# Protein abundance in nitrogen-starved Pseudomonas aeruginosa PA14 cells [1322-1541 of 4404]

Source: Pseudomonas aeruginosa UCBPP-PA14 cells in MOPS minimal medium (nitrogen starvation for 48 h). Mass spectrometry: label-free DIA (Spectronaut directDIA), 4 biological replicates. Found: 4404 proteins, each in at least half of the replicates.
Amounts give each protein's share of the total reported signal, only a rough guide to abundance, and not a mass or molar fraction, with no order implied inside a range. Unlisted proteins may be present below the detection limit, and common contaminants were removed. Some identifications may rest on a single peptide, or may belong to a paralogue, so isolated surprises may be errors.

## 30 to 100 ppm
gene,protein
aefA,Putative small-conductance mechanosensitive channel protein
aotO,Succinylglutamate desuccinylase/Aspartoacylase catalytic domain-containing protein
aprI,Alkaline proteinase inhibitor AprI
argP,HTH-type transcriptional regulator ArgP
aroF-1,Phospho-2-dehydro-3-deoxyheptonate aldolase
betB,Betaine aldehyde dehydrogenase
blc,Outer membrane lipoprotein Blc
bolA,Morphogene protein BolA
braF,Branched-chain amino acid transport protein BraF
btuB,Putative tonB-dependent receptor
cadA,Putative metal-transporting P-type ATPase
cmk,Cytidylate kinase
codA,Cytosine deaminase
cspD,Cold shock-like protein CspD
cumA,Putative multicopper oxidase
cynS,Cyanate hydratase
cysA,Sulfate transport protein CysA
cysD,Sulfate adenylyltransferase subunit 2
cysH,Adenosine 5'-phosphosulfate reductase
cysI,Sulfite reductase
dapC,Succinyldiaminopimelate transaminase
dctD,Putative C4-dicarboxylate transport transcriptional regulatory protein
ddlB,D-alanine--D-alanine ligase
dnaX,DNA polymerase III subunit gamma/tau
dppC,Di/tripeptide transport system permease protein DppC
dsdA,Probable D-serine dehydratase
estB,Carboxylesterase
fabI,Enoyl-[acyl-carrier-protein] reductase
fdxA,Ferredoxin
fixR,Putative short-chain alcohol dehydrogenase
flgE,Flagellar hook protein FlgE
folE1,GTP cyclohydrolase 1
ftsI,"Peptidoglycan D,D-transpeptidase FtsI"
gapA,Glyceraldehyde-3-phosphate dehydrogenase
gcvP2,Glycine dehydrogenase (decarboxylating)
glmR,GlmR transcriptional regulator
glnD,Bifunctional uridylyltransferase/uridylyl-removing enzyme
gmk,Guanylate kinase
gnd,Gluconate dehydrogenase
gnyH,Putative enoyl-CoA hydratase
gnyL,Hydroxymethylglutaryl-CoA lyase
gshA,Glutamate--cysteine ligase
gspE,Putative general secretory pathway related protein
guaD,Guanine deaminase
hemA,Glutamyl-tRNA reductase
hemF,Oxygen-dependent coproporphyrinogen-III oxidase
hexR,"Putative transcriptional regulator, RpiR family"
hflD,High frequency lysogenization protein HflD homolog
hisC1,Histidinol-phosphate aminotransferase
hisF,Imidazole glycerol phosphate synthase subunit HisF
hisH1,Imidazole glycerol phosphate synthase subunit HisH
hprA,Glycerate dehydrogenase
hrpA,Putative ATP-dependent helicase
hslO,33 kDa chaperonin
kdpD,Histidine kinase
lipH,Lipase chaperone
livF,High-affinity branched-chain amino acid transport ATP-binding protein
lnt,Apolipoprotein N-acyltransferase
lolB,Outer-membrane lipoprotein LolB
lolC,"Putative lipoprotein releasing system, permease protein"
lpd3,Dihydrolipoyl dehydrogenase
lpxO2,Lipopolysaccharide biosynthetic protein LpxO2
mazG,Uncharacterized protein
metN2,Methionine import ATP-binding protein MetN 2
metR,HTH-type transcriptional regulator MetR
mgtE,Magnesium transporter MgtE
mmsB,3-hydroxyisobutyrate dehydrogenase
mnmA,tRNA-specific 2-thiouridylase MnmA
mnmE,tRNA modification GTPase MnmE
mnmG,tRNA uridine 5-carboxymethylaminomethyl modification enzyme MnmG
moeA2,Molybdopterin molybdenumtransferase
mrcB,Penicillin-binding protein 1B
nadB,L-aspartate oxidase
napB,"Periplasmic nitrate reductase, electron transfer subunit"
nqrC,Na(+)-translocating NADH-quinone reductase subunit C
nudE,Putative DP compound hydrolase
nuoA1,NADH-quinone oxidoreductase subunit A 1
nuoH,NADH-quinone oxidoreductase subunit H
nuoL,NADH dehydrogenase I chain L
nusB,Transcription antitermination protein NusB
opmQ,Putative outer membrane protein
PA14_00080,Cytochrome c domain-containing protein
PA14_00910,Type VI secretion system membrane subunit TssM
PA14_04520,DUF2868 domain-containing protein
PA14_05480,Putative monoamine oxidase
PA14_06620,Putative acyl-CoA dehydrogenase
PA14_06640,Putative acyl-CoA dehydrogenase
PA14_06960,Putative oxidoreductase
PA14_07260,Methyltransf_11 domain-containing protein
PA14_07500,cyclic-guanylate-specific phosphodiesterase
PA14_11250,dTDP-4-dehydrorhamnose reductase
PA14_11260,Putative NAD-dependent epimerase
PA14_11480,PBPb domain-containing protein
PA14_11630,Histidine kinase
PA14_12260,Uncharacterized protein
PA14_12300,Putative Mg2+ and Co2+ transporter CorC
PA14_14130,SnoaL-like domain-containing protein
PA14_14140,Glutathione S-transferase family protein
PA14_15600,T5orf172 domain-containing protein
PA14_16550,"Putative transcriptional regulator, TetR family"
PA14_16610,Putative lipoprotein
PA14_18600,"Putative ABC transporter, ATP-binding protein"
PA14_19480,DUF6316 domain-containing protein
PA14_20080,Putative membrane protein
PA14_20690,DUF2064 domain-containing protein
PA14_20780,Putative sensor histidine kinase/response regulator
PA14_21490,DUF2235 domain-containing protein
PA14_22480,3-phosphoglycerate kinase
PA14_23050,Putative glucose-6-phosphate 1-epimerase
PA14_24300,DUF1329 domain-containing protein
PA14_24310,Putative BNR/Asp-box repeat protein
PA14_24620,Uncharacterized protein
PA14_24675,Methyltrans_SAM domain-containing protein
PA14_25830,DUF1285 domain-containing protein
PA14_27140,"Putative ABC transporter, permease protein"
PA14_27150,"Putative ABC transporter, ATP-binding protein"
PA14_27950,Putative anti-anti-sigma factor
PA14_28730,Putative transcriptional regulator
PA14_29000,Putative protease
PA14_29150,CENP-V/GFA domain-containing protein
PA14_29410,Putative serine/threonine dehydratase
PA14_31560,"Putative transcriptional regulator, LysR family"
PA14_31680,Autotransporter assembly factor TamA
PA14_31690,Translocation and assembly module TamB C-terminal domain-containing protein
PA14_33440,"Putative transcriptional regulator, LysR family"
PA14_34830,Putative regulatory protein
PA14_35840,Uncharacterized protein PA14_35840
PA14_35890,Putative aminotransferase
PA14_36420,Histidine kinase
PA14_38720,Glycolipid-binding domain-containing protein
PA14_39390,Ribosomal protein S6 modification enzyme
PA14_39440,Cytochrome c domain-containing protein
PA14_40070,Putative glutathione S-transferase
PA14_40110,Secreted protein
PA14_40880,Putative aminoglycoside phosphotransferase
PA14_41080,Putative hydroxyacylglutathione hydrolase
PA14_41150,Putative permease of ABC transporter
PA14_43110,Putative glutathione S-transferase
PA14_43250,CENP-V/GFA domain-containing protein
PA14_43300,Putative esterase
PA14_45520,Putative plasmid partitioning protein
PA14_47360,Putative oligopeptidase
PA14_48750,Putative redox protein
PA14_50300,Uncharacterized protein
PA14_50570,Tetratricopeptide repeat protein
PA14_50820,Probable esterase
PA14_51205,Probable transcriptional regulator
PA14_53110,Probable oxidoreductase
PA14_53160,DSBA domain-containing protein
PA14_56510,YceI domain-containing protein
PA14_56550,Acyl-CoA dehydrogenase
PA14_57030,Putative membrane protein
PA14_57040,DUF2470 domain-containing protein
PA14_57170,Histidine kinase
PA14_57740,GTP cyclohydrolase 1 type 2 homolog
PA14_58820,FAD/FMN-containing dehydrogenase
PA14_59845,DUF2845 domain-containing protein
PA14_63280,Putative transcriptional regulator
PA14_64300,Putative ATP-binding component of ABC transporter
PA14_64310,Putative ABC transport ATP-binding subunit
PA14_64440,Oxaloacetate decarboxylase
PA14_65640,Phytase-like domain-containing protein
PA14_67440,Putative chlorohydrolase
PA14_67540,Methyltransf_25 domain-containing protein
PA14_67840,Putative ABC-type amino acid transporter
PA14_67850,"Putative ABC-type amino acid transport protein, periplasmic component"
PA14_69340,Putative ATP-binding component of ABC transporter
PA14_70100,Putative Glycine/D-amino acid oxidase
PA14_70930,Putative long-chain acyl-CoA thioester hydrolase
PA14_71240,Putative dipeptidase
PA14_72430,Putative hydrolase
PA14_72760,Putative beta-lactamase
PA14_73140,Putative cyclopropan-fatty-acyl-phospholipid synthase
pchH,Putative ATP-binding component of ABC transporter
pcoB,Copper resistance protein B
pcpS,4'-phosphopantetheinyl transferase EntD
phuW,Cofac_haem_bdg domain-containing protein
pilO,Type 4 fimbrial biogenesis protein PilO
pilU,Twitching motility protein PilU
pncB2,Nicotinate phosphoribosyltransferase
potF,Putative periplasmic spermidine/putrescine-binding protein
prfA,Peptide chain release factor 1
psrA,Transcriptional regulator PsrA
pth,Peptidyl-tRNA hydrolase
pvdJ,PvdJ
pyrF,Orotidine 5'-phosphate decarboxylase
rbsR,Ribose operon repressor RbsR
recC,RecBCD enzyme subunit RecC
rhlC,Rhamnosyltransferase 2
rlmJ,Ribosomal RNA large subunit methyltransferase J
rlpA,Endolytic peptidoglycan transglycosylase RlpA
rluD,Pseudouridine synthase
rnd,Ribonuclease D
rnhA,Ribonuclease H
rnpA,Ribonuclease P protein component
rpmJ1,Large ribosomal subunit protein bL36A
rsfS,Ribosomal silencing factor RsfS
sbcB,Exodeoxyribonuclease I
sdaA,L-serine dehydratase
selU,tRNA 2-selenouridine synthase
slt,Putative soluble lytic transglycosylase
sltB1,Soluble lytic transglycosylase B
smpB,SsrA-binding protein
sohB,Putative protease
speE,Polyamine aminopropyltransferase
sspA,Stringent starvation protein A
thiD,Phosphomethylpyrimidine kinase
thrB,Homoserine kinase
truB,tRNA pseudouridine synthase B
tyrS,Tyrosine--tRNA ligase
uup,ATP-binding protein Uup
uvrD,DNA helicase
waaC,Lipopolysaccharide heptosyltransferase I
waaG,Lipopolysaccharide core biosynthesis protein WaaG
yadG,"Putative ABC transporter, ATP-binding protein"
yafE,Putative biotin synthesis protein
ydgB,"Oxidoreductase, short chain dehydrogenase/reductase"
yigN,Putative rhodanese-like domain protein
yjcG,Putative sodium/proline:solute symporter
znuA,High-affinity zinc uptake system protein ZnuA